## Epididymis luminal protein 211 (HEL-211), Homo sapiens

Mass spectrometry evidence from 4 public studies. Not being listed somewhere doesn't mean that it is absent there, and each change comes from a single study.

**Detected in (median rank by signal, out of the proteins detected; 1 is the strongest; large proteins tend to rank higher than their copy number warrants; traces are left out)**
* mitral valve	no. 210 of 780 (1 study)
* coronary artery smooth muscle cells	no. 620 of 3600 (2 studies, 430 to 820)

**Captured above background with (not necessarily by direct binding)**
* anti-FLAG (FLAG-TCF7L1) pull-down vs IgG control, in chromatin immunoprecipitates from doxycycline-induced human H9-TCF7L1 embryonic stem cells: 12× (n=3)